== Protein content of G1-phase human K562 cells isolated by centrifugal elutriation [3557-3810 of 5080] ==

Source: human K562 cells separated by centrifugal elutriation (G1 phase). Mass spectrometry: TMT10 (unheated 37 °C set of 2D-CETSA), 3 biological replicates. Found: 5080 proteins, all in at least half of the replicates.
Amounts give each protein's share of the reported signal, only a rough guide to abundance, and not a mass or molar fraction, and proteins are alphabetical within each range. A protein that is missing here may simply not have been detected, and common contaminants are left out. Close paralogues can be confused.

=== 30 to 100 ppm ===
AAMDC Mth938 domain-containing protein [Q9H7C9]
ABCC4 ATP-binding cassette sub-family C member 4 [O15439]
ACAD9 Complex I assembly factor ACAD9, mitochondrial [Q9H845]
ACTR10 Actin-related protein 10 [Q9NZ32]
ACTR6 Actin-related protein 6 [Q9GZN1]
AGAP1 Arf-GAP with GTPase, ANK repeat and PH domain-containing protein 1 [Q9UPQ3]
AKT1 RAC-alpha serine/threonine-protein kinase [P31749]
AMBRA1 Activating molecule in BECN1-regulated autophagy protein 1 [Q9C0C7]
ANKLE2 Ankyrin repeat and LEM domain-containing protein 2 [Q86XL3]
AP1S1 AP-1 complex subunit sigma-1A [P61966]
APC Adenomatous polyposis coli protein [P25054]
ARL6IP5 PRA1 family protein 3 [O75915]
ASAP1 Arf-GAP with SH3 domain, ANK repeat and PH domain-containing protein 1 [Q9ULH1]
ASCC1 Activating signal cointegrator 1 complex subunit 1 [Q8N9N2]
ASRGL1 Isoaspartyl peptidase/L-asparaginase [Q7L266]
ATP2B1 Plasma membrane calcium-transporting ATPase 1 [P20020]
ATP5F1D ATP synthase F(1) complex subunit delta, mitochondrial [P30049]
ATP5MF ATP synthase F(0) complex subunit f, mitochondrial [P56134]
ATP6V0A1 V-type proton ATPase 116 kDa subunit a 1 [Q93050]
ATP7A Copper-transporting ATPase 1 [Q04656]
BHLHA9 Class A basic helix-loop-helix protein 9 [Q7RTU4]
BIRC2 Baculoviral IAP repeat-containing protein 2 [Q13490]
BLOC1S1 Biogenesis of lysosome-related organelles complex 1 subunit 1 [P78537]
BOLA1 BolA-like protein 1 [Q9Y3E2]
BTBD1 BTB/POZ domain-containing protein 1 [Q9H0C5]
C19orf53 Leydig cell tumor 10 kDa protein homolog [Q9UNZ5]
C1orf122 Uncharacterized protein C1orf122 [Q6ZSJ8]
CCDC32 Coiled-coil domain-containing protein 32 [Q9BV29]
CCDC59 Thyroid transcription factor 1-associated protein 26 [Q9P031]
CCDC97 Coiled-coil domain-containing protein 97 [Q96F63]
CD9 CD9 antigen [P21926]
CDK5RAP1 Mitochondrial tRNA methylthiotransferase CDK5RAP1 [Q96SZ6]
CDYL Chromodomain Y-like protein [Q9Y232]
CETN2 Centrin-2 [P41208]
CHML Rab proteins geranylgeranyltransferase component A 2 [P26374]
CLCC1 Chloride channel CLIC-like protein 1 [Q96S66]
CLEC16A Protein CLEC16A [Q2KHT3]
COIL Coilin [P38432]
COPRS Coordinator of PRMT5 and differentiation stimulator [Q9NQ92]
COQ9 Ubiquinone biosynthesis protein COQ9, mitochondrial [O75208]
CPVL Probable serine carboxypeptidase CPVL [Q9H3G5]
CSRP1 Cysteine and glycine-rich protein 1 [P21291]
CSTF2T Cleavage stimulation factor subunit 2 tau variant [Q9H0L4]
CTDSPL2 CTD small phosphatase-like protein 2 [Q05D32]
DCP1A mRNA-decapping enzyme 1A [Q9NPI6]
DDHD2 Triacylglycerol hydrolase DDHD2 [O94830]
DDOST Dolichyl-diphosphooligosaccharide--protein glycosyltransferase 48 kDa subunit [P39656]
DDX41 Probable ATP-dependent RNA helicase DDX41 [Q9UJV9]
DDX59 Probable ATP-dependent RNA helicase DDX59 [Q5T1V6]
DENND1A DENN domain-containing protein 1A [Q8TEH3]
DIAPH3 Protein diaphanous homolog 3 [Q9NSV4]
DMTN Dematin [Q08495]
DMXL1 DmX-like protein 1 [Q9Y485]
DNA2 DNA replication ATP-dependent helicase/nuclease DNA2 [P51530]
DNAH5 Dynein axonemal heavy chain 5 [Q8TE73]
DNAJC12 DnaJ homolog subfamily C member 12 [Q9UKB3]
DOCK7 Dedicator of cytokinesis protein 7 [Q96N67]
DXO Decapping and exoribonuclease protein [O77932]
DYNLT1 Dynein light chain Tctex-type 1 [P63172]
EEFSEC Selenocysteine-specific elongation factor [P57772]
ENOSF1 Mitochondrial enolase superfamily member 1 [Q7L5Y1]
EP300 Histone acetyltransferase p300 [Q09472]
EPC1 Enhancer of polycomb homolog 1 [Q9H2F5]
ERBIN Erbin [Q96RT1]
ERCC4 DNA repair endonuclease XPF [Q92889]
ERF ETS domain-containing transcription factor ERF [P50548]
ETNK1 Ethanolamine kinase 1 [Q9HBU6]
FCHO1 F-BAR domain only protein 1 [O14526]
FEM1B Protein fem-1 homolog B [Q9UK73]
FIRRM FIGNL1-interacting regulator of recombination and mitosis [Q9NSG2]
FIS1 Mitochondrial fission 1 protein [Q9Y3D6]
FKBP14 Peptidyl-prolyl cis-trans isomerase FKBP14 [Q9NWM8]
FTH1 Ferritin heavy chain [P02794]
FTSJ1 tRNA (cytidine(32)/guanosine(34)-2'-O)-methyltransferase [Q9UET6]
GADD45GIP1 Large ribosomal subunit protein mL64 [Q8TAE8]
GCFC2 Intron Large complex component GCFC2 [P16383]
GEMIN6 Gem-associated protein 6 [Q8WXD5]
GINS2 DNA replication complex GINS protein PSF2 [Q9Y248]
GMFG Glia maturation factor gamma [O60234]
GNL2 Nucleolar GTP-binding protein 2 [Q13823]
GON7 EKC/KEOPS complex subunit GON7 [Q9BXV9]
GPN3 GPN-loop GTPase 3 [Q9UHW5]
GUF1 Translation factor GUF1, mitochondrial [Q8N442]
HEPH Hephaestin [Q9BQS7]
HEXIM1 Protein HEXIM1 [O94992]
HIRIP3 HIRA-interacting protein 3 [Q9BW71]
HMG20A High mobility group protein 20A [Q9NP66]
HOOK3 Protein Hook homolog 3 [Q86VS8]
HTT Huntingtin [P42858]
IFT25 Intraflagellar transport protein 25 homolog [Q9Y547]
ILVBL 2-hydroxyacyl-CoA lyase 2 [A1L0T0]
INF2 Inverted formin-2 [Q27J81]
INTS2 Integrator complex subunit 2 [Q9H0H0]
INTS6 Integrator complex subunit 6 [Q9UL03]
ISG15 Ubiquitin-like protein ISG15 [P05161]
KCTD10 BTB/POZ domain-containing adapter for CUL3-mediated RhoA degradation protein 3 [Q9H3F6]
KGD4 Alpha-ketoglutarate dehydrogenase component 4 [P82909]
KIF13B Kinesin-like protein KIF13B [Q9NQT8]
KLHL11 Kelch-like protein 11 [Q9NVR0]
L2HGDH L-2-hydroxyglutarate dehydrogenase, mitochondrial [Q9H9P8]
L3MBTL2 Lethal(3)malignant brain tumor-like protein 2 [Q969R5]
LDLRAP1 Low density lipoprotein receptor adapter protein 1 [Q5SW96]
LYN Tyrosine-protein kinase Lyn [P07948]
LYSMD1 LysM and putative peptidoglycan-binding domain-containing protein 1 [Q96S90]
MAK16 Protein MAK16 homolog [Q9BXY0]
MALSU1 Mitochondrial assembly of ribosomal large subunit protein 1 [Q96EH3]
MAP2K7 Dual specificity mitogen-activated protein kinase kinase 7 [O14733]
MASTL Serine/threonine-protein kinase greatwall [Q96GX5]
MBD4 Methyl-CpG-binding domain protein 4 [O95243]
MBOAT7 Membrane-bound acylglycerophosphatidylinositol O-acyltransferase MBOAT7 [Q96N66]
MEA1 Male-enhanced antigen 1 [Q16626]
MED13 Mediator of RNA polymerase II transcription subunit 13 [Q9UHV7]
MED22 Mediator of RNA polymerase II transcription subunit 22 [Q15528]
MED27 Mediator of RNA polymerase II transcription subunit 27 [Q6P2C8]
MFAP1 Microfibrillar-associated protein 1 [P55081]
MICU1 Calcium uptake protein 1, mitochondrial [Q9BPX6]
MINDY3 Ubiquitin carboxyl-terminal hydrolase MINDY-3 [Q9H8M7]
MMS22L Protein MMS22-like [Q6ZRQ5]
MOSPD2 Motile sperm domain-containing protein 2 [Q8NHP6]
MRPL14 Large ribosomal subunit protein uL14m [Q6P1L8]
MRPL21 Large ribosomal subunit protein bL21m [Q7Z2W9]
MRPL27 Large ribosomal subunit protein bL27m [Q9P0M9]
MRPL28 Large ribosomal subunit protein bL28m [Q13084]
MRPL53 Large ribosomal subunit protein mL53 [Q96EL3]
MRPL54 Large ribosomal subunit protein mL54 [Q6P161]
MRPS24 Small ribosomal subunit protein uS3m [Q96EL2]
MRPS33 Small ribosomal subunit protein mS33 [Q9Y291]
MTMR14 Phosphatidylinositol-3,5-bisphosphate 3-phosphatase MTMR14 [Q8NCE2]
MTMR9 Myotubularin-related protein 9 [Q96QG7]
MTPAP Poly(A) RNA polymerase, mitochondrial [Q9NVV4]
MTX1 Metaxin-1 [Q13505]
NAA16 N-alpha-acetyltransferase 16, NatA auxiliary subunit [Q6N069]
NCBP2 Nuclear cap-binding protein subunit 2 [P52298]
NCLN BOS complex subunit NCLN [Q969V3]
NCSTN Nicastrin [Q92542]
NECTIN2 Nectin-2 [Q92692]
NFIC Nuclear factor 1 C-type [P08651]
NIBAN1 Protein Niban 1 [Q9BZQ8]
NIP7 60S ribosome subunit biogenesis protein NIP7 homolog [Q9Y221]
NIPSNAP1 Protein NipSnap homolog 1 [Q9BPW8]
NOCT Nocturnin [Q9UK39]
NUFIP1 FMR1-interacting protein NUFIP1 [Q9UHK0]
OSBPL11 Oxysterol-binding protein-related protein 11 [Q9BXB4]
OTUD4 OTU domain-containing protein 4 [Q01804]
OVCA2 Esterase OVCA2 [Q8WZ82]
P4HA2 Prolyl 4-hydroxylase subunit alpha-2 [O15460]
PCGF6 Polycomb group RING finger protein 6 [Q9BYE7]
PDE4DIP Myomegalin [Q5VU43]
PHACTR4 Phosphatase and actin regulator 4 [Q8IZ21]
PHB2 Prohibitin-2 [Q99623]
PHF23 PHD finger protein 23 [Q9BUL5]
PHLDB1 Pleckstrin homology-like domain family B member 1 [Q86UU1]
PIBF1 Progesterone-induced-blocking factor 1 [Q8WXW3]
PINX1 PIN2/TERF1-interacting telomerase inhibitor 1 [Q96BK5]
PITHD1 PITH domain-containing protein 1 [Q9GZP4]
PLA2G4A Cytosolic phospholipase A2 [P47712]
PLXNA3 Plexin-A3 [P51805]
PM20D2 Xaa-Arg dipeptidase [Q8IYS1]
POLE3 DNA polymerase epsilon subunit 3 [Q9NRF9]
POLR3G DNA-directed RNA polymerase III subunit RPC7 [O15318]
POLR3K DNA-directed RNA polymerase III subunit RPC10 [Q9Y2Y1]
PPP3R1 Calcineurin subunit B type 1 [P63098]
PRC1 Protein regulator of cytokinesis 1 [O43663]
PROSER2 Proline and serine-rich protein 2 [Q86WR7]
PRPF18 Pre-mRNA-splicing factor 18 [Q99633]
PTPN2 Tyrosine-protein phosphatase non-receptor type 2 [P17706]
PYGL Glycogen phosphorylase, liver form [P06737]
RAB21 Ras-related protein Rab-21 [Q9UL25]
RAB3IL1 Guanine nucleotide exchange factor for Rab-3A [Q8TBN0]
RABEPK Rab9 effector protein with kelch motifs [Q7Z6M1]
RABGAP1L Rab GTPase-activating protein 1-like [Q5R372]
RBBP9 Serine hydrolase RBBP9 [O75884]
RBM10 RNA-binding protein 10 [P98175]
REXO4 RNA exonuclease 4 [Q9GZR2]
RNF25 E3 ubiquitin-protein ligase RNF25 [Q96BH1]
RPAP2 Putative RNA polymerase II subunit B1 CTD phosphatase RPAP2 [Q8IXW5]
RPL37 Large ribosomal subunit protein eL37 [P61927]
RPS6KB1 Ribosomal protein S6 kinase beta-1 [P23443]
RPS6KB2 Ribosomal protein S6 kinase beta-2 [Q9UBS0]
RRP15 RRP15-like protein [Q9Y3B9]
SAMD4B Protein Smaug homolog 2 [Q5PRF9]
SASS6 Spindle assembly abnormal protein 6 homolog [Q6UVJ0]
SDE2 Splicing regulator SDE2 [Q6IQ49]
SDHB Succinate dehydrogenase [ubiquinone] iron-sulfur subunit, mitochondrial [P21912]
SEL1L Protein sel-1 homolog 1 [Q9UBV2]
SGTB Small glutamine-rich tetratricopeptide repeat-containing protein beta [Q96EQ0]
SIRT3 NAD-dependent protein deacetylase sirtuin-3, mitochondrial [Q9NTG7]
SKP2 S-phase kinase-associated protein 2 [Q13309]
SLC25A22 Mitochondrial glutamate carrier 1 [Q9H936]
SMARCA1 SWI/SNF-related matrix-associated actin-dependent regulator of chromatin subfamily A member 1 [P28370]
SMARCD3 SWI/SNF-related matrix-associated actin-dependent regulator of chromatin subfamily D member 3 [Q6STE5]
SMTN Smoothelin [P53814]
SP100 Nuclear autoantigen Sp-100 [P23497]
SPECC1L Cytospin-A [Q69YQ0]
SS18 Protein SSXT [Q15532]
SS18L1 Calcium-responsive transactivator [O75177]
SSR1 Translocon-associated protein subunit alpha [P43307]
STX5 Syntaxin-5 [Q13190]
STXBP5 Syntaxin-binding protein 5 [Q5T5C0]
SUZ12 Polycomb protein SUZ12 [Q15022]
SYNE2 Nesprin-2 [Q8WXH0]
TAF10 Transcription initiation factor TFIID subunit 10 [Q12962]
TDP1 Tyrosyl-DNA phosphodiesterase 1 [Q9NUW8]
TGFBRAP1 Transforming growth factor-beta receptor-associated protein 1 [Q8WUH2]
TNIP1 TNFAIP3-interacting protein 1 [Q15025]
TOMM22 Mitochondrial import receptor subunit TOM22 homolog [Q9NS69]
TOR1AIP2 Torsin-1A-interacting protein 2 [Q8NFQ8]
TPD52 Tumor protein D52 [P55327]
TPM1 Tropomyosin alpha-1 chain [P09493]
TRMT11 tRNA (guanine(10)-N(2))-methyltransferase TRMT11 [Q7Z4G4]
TRNAU1AP tRNA selenocysteine 1-associated protein 1 [Q9NX07]
TST Thiosulfate sulfurtransferase [Q16762]
TTC38 Tetratricopeptide repeat protein 38 [Q5R3I4]
TTF2 Transcription termination factor 2 [Q9UNY4]
TTI2 TELO2-interacting protein 2 [Q6NXR4]
UBL7 Ubiquitin-like protein 7 [Q96S82]
VPS18 Vacuolar protein sorting-associated protein 18 homolog [Q9P253]
VPS37A Vacuolar protein sorting-associated protein 37A [Q8NEZ2]
WDCP WD repeat and coiled-coil-containing protein [Q9H6R7]
WDR73 Integrator complex assembly factor WDR73 [Q6P4I2]
XIAP E3 ubiquitin-protein ligase XIAP [P98170]
YTHDF1 YTH domain-containing family protein 1 [Q9BYJ9]
ZC3H13 Zinc finger CCCH domain-containing protein 13 [Q5T200]
ZEB2 Zinc finger E-box-binding homeobox 2 [O60315]
ZFPM1 Zinc finger protein ZFPM1 [Q8IX07]
ZHX1 Zinc fingers and homeoboxes protein 1 [Q9UKY1]
ZMIZ1 Zinc finger MIZ domain-containing protein 1 [Q9ULJ6]
ZZEF1 Zinc finger ZZ-type and EF-hand domain-containing protein 1 [O43149]

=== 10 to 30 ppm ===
ARPP19 cAMP-regulated phosphoprotein 19 [P56211]
CCDC47 PAT complex subunit CCDC47 [Q96A33]
CENPB Major centromere autoantigen B [P07199]
CNOT7 CCR4-NOT transcription complex subunit 7 [Q9UIV1]
DCAF12 DDB1- and CUL4-associated factor 12 [Q5T6F0]
DHX37 Probable ATP-dependent RNA helicase DHX37 [Q8IY37]
DVL2 Segment polarity protein dishevelled homolog DVL-2 [O14641]
FAM76A Protein FAM76A [Q8TAV0]
FAM83D Protein FAM83D [Q9H4H8]
LDAH Lipid droplet-associated hydrolase [Q9H6V9]
LRRC58 Leucine-rich repeat-containing protein 58 [Q96CX6]
MAP2K4 Dual specificity mitogen-activated protein kinase kinase 4 [P45985]
MRM3 rRNA methyltransferase 3, mitochondrial [Q9HC36]
NPM3 Nucleoplasmin-3 [O75607]
PLEKHM2 Pleckstrin homology domain-containing family M member 2 [Q8IWE5]
PRKCI Protein kinase C iota type [P41743]
RAB13 Ras-related protein Rab-13 [P51153]
RUNX1 Runt-related transcription factor 1 [Q01196]
SCML2 Sex comb on midleg-like protein 2 [Q9UQR0]
SENP6 Sentrin-specific protease 6 [Q9GZR1]
TFCP2 Alpha-globin transcription factor CP2 [Q12800]
TMED9 Transmembrane emp24 domain-containing protein 9 [Q9BVK6]
TOMM5 Mitochondrial import receptor subunit TOM5 homolog [Q8N4H5]
UQCRQ Cytochrome b-c1 complex subunit 8 [O14949]
USP28 Ubiquitin carboxyl-terminal hydrolase 28 [Q96RU2]
ZNF329 Zinc finger protein 329 [Q86UD4]